heat shock 70 kDa protein 4L (NP_001012594.2) in Gallus gallus

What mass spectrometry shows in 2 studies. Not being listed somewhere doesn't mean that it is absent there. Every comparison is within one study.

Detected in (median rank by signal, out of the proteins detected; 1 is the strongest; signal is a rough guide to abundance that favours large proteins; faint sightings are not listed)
DF-1 cells	no. 140 of 2800 (1 study)
DF-1 cells (Gallus gallus with Infectious bursal disease virus)	no. 160 of 2900 (1 study)
upper beak epithelium	no. 380 of 1500 (1 study)
egg tooth	no. 580 of 1400 (1 study)